## PCK2 – phosphoenolpyruvate carboxykinase (GTP) in Equus caballus

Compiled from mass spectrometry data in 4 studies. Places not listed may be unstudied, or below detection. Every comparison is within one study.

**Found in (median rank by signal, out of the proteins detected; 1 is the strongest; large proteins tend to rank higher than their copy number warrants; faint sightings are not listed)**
• dental pulp — #130 of 880 (1 study)
• myofibroblasts — #420 of 3200 (1 study)
• articular cartilage — #1200 of 3000 (1 study)
• right atrium — #2900 of 4800 (1 study)
• left atrium — #3200 of 4500 (1 study)